## TGGT1_245620 ribosomal-ubiquitin protein RPS27A, Toxoplasma gondii [A0A125YIT6]

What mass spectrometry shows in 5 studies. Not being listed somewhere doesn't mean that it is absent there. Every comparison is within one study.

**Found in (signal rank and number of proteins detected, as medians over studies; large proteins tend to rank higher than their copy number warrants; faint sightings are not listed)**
- cultured cells [#900 of 2600 (1 study)]
- tachyzoites [#2300 of 4400 (3 studies, 610 to 3500)]

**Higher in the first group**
- Toxoplasma gondii infection vs uninfected, in cultured human cells: quantified only in infected (n=6)